# RAB10 small monomeric GTPase, Felis catus [A0ABI7XND0]

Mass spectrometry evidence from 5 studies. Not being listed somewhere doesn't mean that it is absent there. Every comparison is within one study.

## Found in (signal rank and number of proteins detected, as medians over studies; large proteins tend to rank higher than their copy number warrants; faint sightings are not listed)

* oocytes [no. 510 of 3200 (1 study)]
* blood serum [no. 370 of 1600 (1 study)]
* renal medulla [no. 1100 of 2400 (1 study)]
* skeletal muscle [no. 1000 of 2100 (1 study)]
* connective tissue [no. 1000 of 1800 (1 study)]
* brain [no. 910 of 1300 (1 study)]
* renal cortex [no. 1300 of 2600 (1 study)]